Protein composition of pig triceps brachii skeletal muscle from wild-type and dystrophin-mutant animals [1-367 of 734]

Triceps brachii was taken from domestic pigs that were wild-type, lacking dystrophin exon 52 (a model of Duchenne muscular dystrophy with no dystrophin), or lacking exons 51 and 52. The double deletion restores the reading frame and produces a shortened dystrophin, modelling the best possible outcome of exon 51 skipping and resembling Becker muscular dystrophy. Whole tissue was cryo-pulverized and lysed, and all three genotypes are pooled here.

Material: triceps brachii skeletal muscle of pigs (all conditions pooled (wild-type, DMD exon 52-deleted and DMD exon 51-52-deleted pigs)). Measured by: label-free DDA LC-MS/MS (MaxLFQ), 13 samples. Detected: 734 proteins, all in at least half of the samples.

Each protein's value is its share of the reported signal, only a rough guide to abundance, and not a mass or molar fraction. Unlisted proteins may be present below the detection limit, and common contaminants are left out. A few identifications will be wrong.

* Myosin-4 (MYH4); 21%
* titin (TTN); 8.5%
* Actin, alpha skeletal muscle (ACTA1); 6.8%
* Creatine kinase M-type (CKM); 4%
* myosin light chain 1/3, skeletal muscle isoform (MYL1); 3.2%
* tropomyosin beta chain isoform X1 (TPM2); 3%
* Myosin-1 (MYH1); 3%
* fructose-bisphosphate aldolase A isoform X4 (ALDOA); 3%
* Glyceraldehyde-3-phosphate dehydrogenase (GAPDH); 3%
* Myosin-7 (MYH7); 2.9%
* myosin regulatory light chain 11 (MYL11); 2.7%
* glycogen phosphorylase, muscle form (PYGM); 2%
* Beta-enolase (ENO3); 1.9%
* L-lactate dehydrogenase A chain (LDHA); 1.6%
* pyruvate kinase PKM isoform X7 (PKM); 1.5%
* Tropomyosin alpha-1 chain (TPM1); 1.4%
* nebulin (NEB); 1.4%
* sarcoplasmic/endoplasmic reticulum calcium ATPase 1 isoform X1 (ATP2A1); 1.3%
* Myosin-2 (MYH2); 1.3%
* Albumin (ALB); 1.3%
* alpha-actinin-3 isoform X2 (ACTN3); 1.2%
* Carbonic anhydrase 3 (CA3); 1%
* troponin T, fast skeletal muscle isoform X36 (TNNT3); 1%
* alpha-actinin-2 (ACTN2); 0.89%
* Myoglobin (MB); 0.85%
* phosphoglycerate mutase 2 isoform X1 (PGAM2); 0.76%
* Triosephosphate isomerase (TPI1); 0.75%
* myosin-binding protein C, fast-type (MYBPC2); 0.63%
* myomesin-2 (MYOM2); 0.61%
* phosphoglucomutase-1 isoform X2 (PGM1); 0.58%
* myosin-binding protein C, slow-type isoform X8 (MYBPC1); 0.55%
* Myozenin-1 (MYOZ1); 0.51%
* filamin-C isoform X5 (FLNC); 0.51%
* Glucose-6-phosphate isomerase (GPI); 0.5%
* Phosphoglycerate kinase 1 (PGK1); 0.44%
* LIM domain-binding protein 3 (LDB3); 0.44%
* myosin regulatory light chain 2, ventricular/cardiac muscle isoform isoform X1 (MYL2); 0.39%
* troponin C, skeletal muscle (TNNC2); 0.37%
* myosin-8 isoform X1 (MYH8); 0.35%
* Adenylate kinase isoenzyme 1 (AK1); 0.34%
* myomesin-1 isoform X1 (MYOM1); 0.34%
* hemoglobin subunit alpha-like (LOC100737768); 0.33%
* troponin I, fast skeletal muscle (TNNI2); 0.29%
* ATP-dependent 6-phosphofructokinase, muscle type (PFKM); 0.28%
* Hemoglobin subunit beta (HBB); 0.26%
* four and a half LIM domains protein 1 (FHL1); 0.26%
* Desmin (DES); 0.26%
* glycerol-3-phosphate dehydrogenase (GPD1); 0.25%
* calsequestrin-1 isoform X1 (CASQ1); 0.24%
* ATP synthase subunit beta, mitochondrial (ATP5F1B); 0.24%
* myosin-3 (MYH3); 0.24%, seen in 12 of 13
* tropomyosin alpha-3 chain isoform X4 (TPM3); 0.24%
* myosin light chain 3 (MYL3); 0.24%
* serotransferrin precursor (TF); 0.24%
* alpha-enolase isoform X2 (ENO1); 0.17%
* malate dehydrogenase, mitochondrial (MDH2); 0.17%
* ATP synthase F(1) complex subunit alpha, mitochondrial (ATP5F1A); 0.16%
* creatine kinase S-type, mitochondrial isoform X1 (CKMT2); 0.15%
* PDZ and LIM domain protein 5 isoform X10 (PDLIM5); 0.15%
* elongation factor 1-alpha 2 (EEF1A2); 0.14%
* troponin I, slow skeletal muscle isoform X1 (TNNI1); 0.13%
* fructose-bisphosphate aldolase C isoform X1 (ALDOC); 0.13%
* plectin isoform X4 (PLEC); 0.13%
* heat shock cognate 71 kDa protein (HSPA8); 0.13%
* ADP/ATP translocase 1 (SLC25A4); 0.12%
* isocitrate dehydrogenase (IDH2); 0.12%
* sarcalumenin isoform X3 (SRL); 0.11%
* Heat shock protein beta-1 (HSPB1); 0.1%
* Aconitate hydratase, mitochondrial (ACO2); 0.1%
* myotilin isoform X1 (MYOT); 0.1%
* obscurin isoform X8 (OBSCN); 0.097%
* collagen alpha-1(I) chain isoform X3 (COL1A1); 0.095%
* heat shock protein beta-6 (HSPB6); 0.091%
* Sarcoplasmic/endoplasmic reticulum calcium ATPase 2 (ATP2A2); 0.088%
* ryanodine receptor 1 (RYR1); 0.082%
* myosin light chain 6B (MYL6B); 0.077%
* AMP deaminase 1 isoform X3 (AMPD1); 0.077%
* Troponin C, slow skeletal and cardiac muscles (TNNC1); 0.075%
* PDZ and LIM domain protein 3 (PDLIM3); 0.075%
* Aspartate aminotransferase, cytoplasmic (GOT1); 0.075%
* Vimentin (VIM); 0.074%
* 14-3-3 protein epsilon isoform X2 (YWHAE); 0.072%
* tubulin beta-4B chain (TUBB4B); 0.072%
* Aspartate aminotransferase, mitochondrial (GOT2); 0.068%
* actin, cytoplasmic 2 (ACTG1); 0.065%
* Alpha-crystallin B chain (CRYAB); 0.065%
* tripartite motif-containing protein 72 (TRIM72); 0.064%
* Malate dehydrogenase, cytoplasmic (MDH1); 0.063%
* trypsinogen isoform X1 (XP_020934123.1); 0.062%
* elongation factor 2 isoform X1 (EEF2); 0.061%
* collagen alpha-3(VI) chain (COL6A3); 0.06%
* parvalbumin alpha isoform X2 (PVALB); 0.058%
* myc box-dependent-interacting protein 1 isoform X15 (BIN1); 0.058%
* Parkinson disease protein 7 (PARK7); 0.055%
* phosphatidylethanolamine-binding protein 1 isoform X1 (PEBP1); 0.052%
* Sarcoplasmic/endoplasmic reticulum calcium ATPase 3 (ATP2A3); 0.05%
* Troponin T, slow skeletal muscle (TNNT1); 0.05%
* PDZ and LIM domain protein 7 isoform X11 (PDLIM7); 0.049%
* kelch-like protein 41 (KLHL41); 0.048%
* synaptopodin-2 isoform X1 (SYNPO2); 0.047%
* Non-selective voltage-gated ion channel VDAC1 (VDAC1); 0.047%
* cytochrome b-c1 complex subunit 1, mitochondrial isoform X4 (UQCRC1); 0.047%
* immunoglobulin lambda-like polypeptide 5 precursor (LOC100152327); 0.045%
* alpha-actinin-4 isoform X3 (ACTN4); 0.045%, seen in 12 of 13
* Annexin A2 (ANXA2); 0.045%
* annexin A6 (ANXA6); 0.042%
* prelamin-A/C isoform X1 (LMNA); 0.042%
* myosin light chain 5 isoform X2 (MYL5); 0.041%
* Heat shock protein HSP 90-alpha (HSP90AA1); 0.039%
* Tubulin alpha-1B chain (TUBA1B); 0.038%
* 14-3-3 protein gamma (YWHAG); 0.037%
* L-lactate dehydrogenase B chain (LDHB); 0.036%
* cytochrome c oxidase subunit 5A, mitochondrial (COX5A); 0.034%
* Citrate synthase, mitochondrial (CS); 0.034%
* Aldo-keto reductase family 1 member B1 (AKR1B1); 0.034%
* Trifunctional enzyme subunit alpha, mitochondrial (HADHA); 0.033%
* Succinate dehydrogenase [ubiquinone] flavoprotein subunit, mitochondrial (SDHA); 0.033%
* Ubiquitin-ribosomal protein eL40 fusion protein (UBA52/UBC); 0.033%
* myosin-6 isoform X2 (LOC100736765); 0.033%
* galectin-1 (LGALS1); 0.033%
* tropomodulin-4 isoform X1 (TMOD4); 0.033%
* peroxiredoxin-2 (PRDX2); 0.031%
* alpha-actinin-1 (ACTN1); 0.031%
* Heat shock 70 kDa protein 1B (HSPA1B); 0.028%
* F-actin-capping protein subunit beta (CAPZB); 0.027%
* Superoxide dismutase [Cu-Zn] (SOD1); 0.026%
* histone-lysine N-methyltransferase SMYD1 isoform X1 (SMYD1); 0.026%
* cytochrome b-c1 complex subunit 2, mitochondrial (UQCRC2); 0.026%
* NADH-ubiquinone oxidoreductase 75 kDa subunit, mitochondrial (NDUFS1); 0.026%
* C->U-editing enzyme APOBEC-2 (APOBEC2); 0.026%
* calmodulin (CALM2); 0.026%
* actin, alpha cardiac muscle 1 (ACTC1); 0.026%
* neuroblast differentiation-associated protein AHNAK (AHNAK); 0.026%
* protein S100-A1 isoform X2 (S100A1); 0.025%, seen in 11 of 13
* 2-oxoglutarate dehydrogenase, mitochondrial isoform X3 (OGDH); 0.025%
* Non-selective voltage-gated ion channel VDAC2 (VDAC2); 0.024%
* Cofilin-2 (CFL2); 0.024%
* Hydroxyacyl-coenzyme A dehydrogenase, mitochondrial (HADH); 0.024%
* histone H2A type 1-H (H2AC12); 0.024%
* histone H2B type 1-J (H2BC11); 0.023%
* Fumarate hydratase, mitochondrial (FH); 0.023%
* Fatty acid-binding protein, heart (FABP3); 0.023%
* synemin (SYNM); 0.023%
* pyruvate dehydrogenase E1 component subunit beta, mitochondrial (PDHB); 0.023%
* fructose-1,6-bisphosphatase isozyme 2 (FBP2); 0.023%
* Peptidyl-prolyl cis-trans isomerase A (PPIA); 0.023%
* phosphate carrier protein, mitochondrial (SLC25A3); 0.022%
* profilin-1 (PFN1); 0.021%
* adenylosuccinate synthetase isozyme 1 isoform X1 (ADSS1); 0.021%
* myosin-binding protein H isoform X1 (MYBPH); 0.021%, seen in 12 of 13
* glycogen [starch] synthase, muscle (GYS1); 0.021%
* lumican precursor (LUM); 0.021%
* collagen alpha-1(VI) chain (LOC100623720); 0.021%
* Dihydrolipoyl dehydrogenase, mitochondrial (DLD); 0.02%
* ATP synthase subunit gamma, mitochondrial isoform X2 (ATP5F1C); 0.02%
* Hemopexin (HPX); 0.02%
* cytochrome c oxidase subunit 4 isoform 1, mitochondrial (COX4I1); 0.019%
* electron transfer flavoprotein subunit alpha, mitochondrial (ETFA); 0.019%
* 60 kDa heat shock protein, mitochondrial (HSPD1); 0.019%
* very long-chain specific acyl-CoA dehydrogenase, mitochondrial isoform X4 (ACADVL); 0.019%
* ATP synthase subunit d, mitochondrial (ATP5PD); 0.019%
* Cytochrome c oxidase subunit 2 (MT-CO2); 0.018%, seen in 12 of 13
* cytochrome c oxidase subunit 6B1 isoform X1 (COX6B); 0.018%
* NADH dehydrogenase [ubiquinone] flavoprotein 1, mitochondrial (NDUFV1); 0.018%
* elongation factor Tu, mitochondrial (TUFM); 0.018%
* phosphorylase b kinase regulatory subunit alpha, skeletal muscle isoform isoform X5 (PHKA1); 0.018%
* ATP synthase peripheral stalk subunit OSCP, mitochondrial (ATP5PO); 0.018%
* myozenin-3 isoform X2 (MYOZ3); 0.018%
* F-actin-capping protein subunit alpha-2 (CAPZA2); 0.017%
* 78 kDa glucose-regulated protein isoform X2 (HSPA5); 0.017%
* Vinculin (VCL); 0.017%
* Histone H4 (LOC100525821); 0.017%
* IgG heavy chain precursor (LOC396781); 0.017%
* ADP-ribose glycohydrolase MACROD1 (MACROD1); 0.017%
* Small muscular protein (SMPX); 0.016%
* mimecan isoform X1 (OGN); 0.016%
* peptidyl-prolyl cis-trans isomerase FKBP1A (FKBP1A); 0.016%
* succinate--CoA ligase (SUCLA2); 0.016%
* reticulon-4 isoform X3 (RTN4); 0.016%
* Apolipoprotein A-I (APOA1); 0.016%
* xin actin-binding repeat-containing protein 1 (XIRP1); 0.015%
* NAD(P) transhydrogenase, mitochondrial isoform X1 (NNT); 0.015%
* Acyl-CoA-binding protein (DBI); 0.015%
* Isocitrate dehydrogenase [NAD] subunit alpha, mitochondrial (IDH3A); 0.015%
* acetyl-CoA acetyltransferase, mitochondrial isoform X1 (ACAT1); 0.015%
* myomesin-3 isoform X2 (MYOM3); 0.015%, seen in 12 of 13
* WD repeat-containing protein 1 (WDR1); 0.015%
* collagen alpha-1(XIV) chain isoform X4 (COL14A1); 0.015%
* starch-binding domain-containing protein 1 (STBD1); 0.015%
* cysteine and glycine-rich protein 3 (CSRP3); 0.015%, seen in 10 of 13
* telethonin (TCAP); 0.014%
* collagen alpha-2(VI) chain (COL6A2); 0.014%
* Protein-L-isoaspartate(D-aspartate) O-methyltransferase (PCMT1); 0.014%
* store-operated calcium entry regulator STIMATE isoform X2 (LOC100153598); 0.014%
* elongation factor 1-alpha 1 isoform X1 (EEF1A1); 0.014%
* Cytochrome c (CYCS); 0.014%
* phosphorylase b kinase regulatory subunit beta isoform X3 (PHKB); 0.014%
* Translationally-controlled tumor protein (TPT1); 0.013%
* basement membrane-specific heparan sulfate proteoglycan core protein isoform X17 (HSPG2); 0.013%
* myopalladin isoform X1 (MYPN); 0.013%
* superoxide dismutase (SOD2); 0.013%
* Transitional endoplasmic reticulum ATPase (VCP); 0.013%
* polymerase I and transcript release factor (CAVIN1); 0.013%
* Peroxiredoxin-6 (PRDX6); 0.013%
* eukaryotic translation initiation factor 5A-1 isoform X2 (EIF5A); 0.013%
* Aldehyde dehydrogenase, mitochondrial (ALDH2); 0.013%
* lactoylglutathione lyase (GLO1); 0.012%
* calcium-binding mitochondrial carrier protein Aralar1 isoform X4 (SLC25A12); 0.012%
* NADH dehydrogenase [ubiquinone] 1 alpha subcomplex subunit 8 (NDUFA8); 0.012%
* cytochrome c1, heme protein, mitochondrial (CYC1); 0.012%
* UTP--glucose-1-phosphate uridylyltransferase isoform X1 (UGP2); 0.012%
* elongation factor 1-gamma (EEF1G); 0.012%
* immunoglobulin-like and fibronectin type III domain-containing protein 1 (IGFN1); 0.012%, seen in 7 of 13
* ATP synthase F(0) complex subunit B1, mitochondrial (ATP5PB); 0.012%
* annexin A5 (ANXA5); 0.012%
* alpha-2-HS-glycoprotein (AHSG); 0.012%, seen in 11 of 13
* elongation factor 1-delta isoform X2 (EEF1D); 0.012%
* Decorin (DCN); 0.011%
* MICOS complex subunit MIC60 isoform X7 (IMMT); 0.011%
* peptidyl-prolyl cis-trans isomerase FKBP3 (FKBP3); 0.011%
* stress-70 protein, mitochondrial (HSPA9); 0.011%
* thioredoxin-dependent peroxide reductase, mitochondrial (PRDX3); 0.011%
* collagen alpha-2(I) chain precursor (COL1A2); 0.011%, seen in 12 of 13
* long-chain-fatty-acid--CoA ligase 1 isoform X1 (ACSL1); 0.011%
* protein disulfide-isomerase (P4HB); 0.011%
* Rab GDP dissociation inhibitor beta (GDI2); 0.011%
* synaptopodin 2-like protein isoform X1 (SYNPO2L); 0.011%
* Non-selective voltage-gated ion channel VDAC3 (VDAC3); 0.011%
* BAG family molecular chaperone regulator 3 (BAG3); 0.011%
* Medium-chain specific acyl-CoA dehydrogenase, mitochondrial (ACADM); 0.011%
* protein phosphatase 1 regulatory subunit 3A (PPP1R3A); 0.011%
* serpin A3-8 (LOC396685); 0.011%
* ATP synthase subunit delta, mitochondrial (ATP5F1D); 0.01%, seen in 12 of 13
* alpha-1-acid glycoprotein isoform X2 (ORM1); 0.01%
* ATP synthase subunit g, mitochondrial (ATP5MG); 0.01%
* LIM and cysteine-rich domains protein 1 (LMCD1); 0.01%
* fatty acid-binding protein 5 (FABP5); 0.01%
* Succinate--CoA ligase [ADP/GDP-forming] subunit alpha, mitochondrial (SUCLG1); 0.01%
* acylphosphatase-2 isoform X1 (ACYP2); 0.01%
* Electron transfer flavoprotein subunit beta (ETFB); 0.01%
* myozenin-2 (MYOZ2); 0.0099%, seen in 12 of 13
* ATP synthase-coupling factor 6, mitochondrial (ATP5PF); 0.0099%, seen in 12 of 13
* 14 kDa phosphohistidine phosphatase (PHPT1); 0.0098%
* cytochrome b-c1 complex subunit Rieske, mitochondrial (LOC100522678); 0.0098%
* Cytochrome c oxidase subunit 5B, mitochondrial (COX5B); 0.0098%
* trifunctional enzyme subunit beta, mitochondrial (HADHB); 0.0096%
* microtubule-associated protein 4 isoform X6 (MAP4); 0.0096%
* sepiapterin reductase (SPR); 0.0095%
* pyruvate dehydrogenase E1 component subunit alpha, somatic form, mitochondrial (PDHA1); 0.0095%
* glycogenin-1 isoform X2 (GYG1); 0.0095%
* low-density lipoprotein receptor-related protein 1B (LRP1B); 0.0094%, seen in 9 of 13
* poly(rC)-binding protein 1 (PCBP1); 0.0094%
* glutathione S-transferase P-like isoform X3 (LOC100739163); 0.0093%
* NADH dehydrogenase [ubiquinone] iron-sulfur protein 3, mitochondrial (NDUFS3); 0.0091%
* dihydrolipoyllysine-residue acetyltransferase component of pyruvate dehydrogenase complex, mitochondrial precursor (DLAT); 0.0091%
* NADH dehydrogenase [ubiquinone] 1 alpha subcomplex subunit 9, mitochondrial (NDUFA9); 0.0091%
* ubiquinol-cytochrome c reductase binding protein (UQCRB); 0.0091%
* protein NipSnap homolog 2 (NIPSNAP2); 0.009%
* Thioredoxin (TXN); 0.0089%, seen in 12 of 13
* Serine/threonine-protein phosphatase PP1-beta catalytic subunit (PPP1CB); 0.0089%
* Long-chain specific acyl-CoA dehydrogenase, mitochondrial (ACADL); 0.0088%
* Tubulin beta chain (TUBB); 0.0087%
* Calpain-3 (CAPN3); 0.0087%
* fibronectin (FN1); 0.0087%, seen in 9 of 13
* mitochondrial 2-oxoglutarate/malate carrier protein isoform X1 (SLC25A11); 0.0085%
* myosin light chain kinase 2, skeletal/cardiac muscle (MYLK2); 0.0083%
* NADH dehydrogenase [ubiquinone] 1 alpha subcomplex subunit 10, mitochondrial (NDUFA10); 0.0083%
* voltage-dependent calcium channel subunit alpha-2/delta-1 isoform X17 (CACNA2D1); 0.0082%
* Serine/threonine-protein phosphatase 2A 65 kDa regulatory subunit A alpha isoform (PPP2R1A); 0.0081%
* enoyl-CoA hydratase, mitochondrial (ECHS1); 0.008%
* tubulin alpha-4A chain (TUBA4A); 0.008%
* synaptophysin-like protein 2 isoform X2 (SYPL2); 0.008%
* Ribonuclease inhibitor (RNH1); 0.008%
* Nucleoside diphosphate kinase B (NME2); 0.0078%
* ubiquinone biosynthesis protein COQ9, mitochondrial (COQ9); 0.0078%
* Calreticulin (CALR); 0.0078%
* heat shock protein HSP 90-beta isoform X1 (HSP90AB1); 0.0078%
* eukaryotic initiation factor 4A-II (EIF4A2); 0.0077%
* peroxiredoxin-1 (PRDX1); 0.0077%
* Aminoacylase-1 (ACY1); 0.0077%
* protein NDRG2 isoform X2 (NDRG2); 0.0077%
* protein disulfide-isomerase A3 precursor (PDIA3); 0.0076%
* heat shock protein beta-7 (HSPB7); 0.0076%, seen in 12 of 13
* alpha-2-macroglobulin isoform X2 (A2M); 0.0075%, seen in 11 of 13
* atypical kinase COQ8A, mitochondrial (COQ8A); 0.0075%
* phosphorylase b kinase gamma catalytic chain, skeletal muscle/heart isoform (PHKG1); 0.0074%
* carbonyl reductase (LOC100622246); 0.0073%
* GTP-binding nuclear protein Ran (RAN); 0.007%
* 14-3-3 protein beta/alpha (YWHAB); 0.007%, seen in 12 of 13
* Succinate dehydrogenase [ubiquinone] iron-sulfur subunit, mitochondrial (SDHB); 0.007%
* carnosine synthase 1 isoform X2 (CARNS1); 0.0069%
* annexin A7 isoform X2 (ANXA7); 0.0069%
* muscle-related coiled-coil protein (CAVIN4); 0.0068%
* MICOS complex subunit MIC19 (CHCHD3); 0.0068%
* adenylyl cyclase-associated protein 2 (CAP2); 0.0068%
* ATP synthase F(0) complex subunit e, mitochondrial (ATP5ME); 0.0068%
* Cytosol aminopeptidase (LAP3); 0.0068%
* Small ribosomal subunit protein RACK1 (RACK1); 0.0067%
* Macrophage migration inhibitory factor (MIF); 0.0067%
* 3-ketoacyl-CoA thiolase, mitochondrial (ACAA2); 0.0067%
* protein-glutamine gamma-glutamyltransferase 2 (TGM2); 0.0066%, seen in 8 of 13
* Fibrillin-1 (FBN1); 0.0066%, seen in 10 of 13
* B-cell receptor-associated protein 31 isoform X2 (BCAP31); 0.0065%, seen in 11 of 13
* Thymosin beta-4 (TMSB4); 0.0065%, seen in 11 of 13
* NADH dehydrogenase [ubiquinone] 1 beta subcomplex subunit 10 (NDUFB10); 0.0065%
* NADH dehydrogenase [ubiquinone] 1 alpha subcomplex subunit 7 (NDUFA7); 0.0064%
* protein kinase C and casein kinase substrate in neurons protein 3 (PACSIN3); 0.0064%
* 14-3-3 protein zeta/delta isoform X1 (YWHAZ); 0.0063%
* laminin subunit gamma-1 precursor (LAMC1); 0.0063%
* Cytochrome c oxidase subunit 7A1, mitochondrial (COX7A1); 0.0063%, seen in 11 of 13
* kelch-like protein 40 (KLHL40); 0.0063%
* Calcium/calmodulin-dependent protein kinase type II subunit delta (CAMK2D); 0.0062%
* serpin A3-8 (LOC106504545); 0.0062%, seen in 11 of 13
* sarcoplasmic reticulum histidine-rich calcium-binding protein (HRC); 0.0062%, seen in 12 of 13
* Dystrophin (DMD); 0.0061%, seen in 9 of 13
* 10 kDa heat shock protein, mitochondrial (HSPE1); 0.0061%
* spectrin alpha chain, non-erythrocytic 1 (SPTAN1); 0.0061%
* perilipin-4 isoform X3 (PLIN4); 0.0061%
* cytochrome c oxidase subunit 6C (COX6C); 0.006%, seen in 11 of 13
* S-formylglutathione hydrolase (ESD); 0.006%
* collagen alpha-1(IV) chain (COL4A1); 0.006%
* Haptoglobin (HP); 0.006%, seen in 7 of 13
* SH3 domain-binding glutamic acid-rich protein (SH3BGR); 0.0059%
* Dihydrolipoyllysine-residue succinyltransferase component of 2-oxoglutarate dehydrogenase complex, mitochondrial (DLST); 0.0059%
* rho GDP-dissociation inhibitor 1 isoform X2 (ARHGDIA); 0.0059%
* Transthyretin (TTR); 0.0059%
* heterogeneous nuclear ribonucleoproteins A2/B1 isoform X3 (HNRNPA2B1); 0.0058%
* Fatty acid-binding protein, adipocyte (FABP4); 0.0058%, seen in 12 of 13
* Sodium/potassium-transporting ATPase subunit alpha-2 (ATP1A2); 0.0058%
* serpin H1 precursor (SERPINH1); 0.0058%, seen in 12 of 13
* vitamin D-binding protein (GC); 0.0057%
* carboxymethylenebutenolidase homolog isoform X1 (CMBL); 0.0056%
* GMP reductase 1 isoform X2 (GMPR); 0.0056%
* NADH dehydrogenase [ubiquinone] 1 alpha subcomplex subunit 5 isoform X1 (NDUFA5); 0.0056%
* cytochrome c oxidase subunit NDUFA4 (NDUFA4); 0.0056%, seen in 11 of 13
* clathrin heavy chain 1 isoform X3 (CLTC); 0.0055%
* reticulon-2 (RTN2); 0.0055%
* 60S acidic ribosomal protein P2 (RPLP2); 0.0055%
* Y-box-binding protein 3 isoform X1 (YBX3); 0.0055%
* Glutaredoxin-1 (GLRX); 0.0055%, seen in 12 of 13
* calsequestrin-2 (CASQ2); 0.0055%, seen in 11 of 13
* myosin-9 (MYH9); 0.0054%, seen in 12 of 13
* Calpain small subunit 1 (CAPNS1); 0.0054%
* Moesin (MSN); 0.0054%, seen in 12 of 13
* carnitine O-acetyltransferase isoform X1 (CRAT); 0.0054%
* ubiquitin-like modifier-activating enzyme 1 (UBA1); 0.0053%
* short-chain specific acyl-CoA dehydrogenase, mitochondrial isoform X1 (ACADS); 0.0053%
* Small ribosomal subunit protein uS2 (RPSA); 0.0053%
* NADH dehydrogenase [ubiquinone] iron-sulfur protein 2, mitochondrial isoform X2 (NDUFS2); 0.0053%, seen in 12 of 13
* transgelin isoform X2 (TAGLN); 0.0053%, seen in 12 of 13
* dysferlin (DYSF); 0.0052%
* vesicle-associated membrane protein-associated protein A isoform X2 (VAPA); 0.005%
* ES1 protein homolog, mitochondrial (GATD3); 0.005%
* Myosin light polypeptide 6 (MYL6); 0.005%
* asporin isoform X1 (ASPN); 0.005%
* tubulin beta-2B chain (TUBB2B); 0.0049%, seen in 12 of 13
* four and a half LIM domains protein 3 (FHL3); 0.0049%
* junctional sarcoplasmic reticulum protein 1 (JSRP1); 0.0049%
* Large ribosomal subunit protein P1 (RPLP1); 0.0049%
* nuclear transport factor 2 (NUTF2); 0.0048%
* ras-related protein Rab-10 (RAB10); 0.0048%
* stress-induced-phosphoprotein 1 (STIP1); 0.0048%
* tropomodulin-1 (TMOD1); 0.0047%
* histidine triad nucleotide-binding protein 1 (HINT1); 0.0047%, seen in 9 of 13
* nascent polypeptide-associated complex subunit alpha isoform X1 (NACA); 0.0047%
* 2,4-dienoyl-CoA reductase [(3E)-enoyl-CoA-producing], mitochondrial (DECR1); 0.0047%
* EH domain-containing protein 1 (EHD1); 0.0047%

Fast-twitch myosin heavy chains (MYH4, MYH1, MYH2) and glycolytic enzymes such as aldolase A, GAPDH, β-enolase, lactate dehydrogenase A and muscle glycogen phosphorylase lead the list, consistent with a largely glycolytic limb muscle. Slow-fibre proteins such as MYH7 and slow myosin-binding protein C are also present. Developmental myosins MYH3 and MYH8 were detected; these can reflect regenerating fibres, and dystrophic animals are pooled with wild-type ones.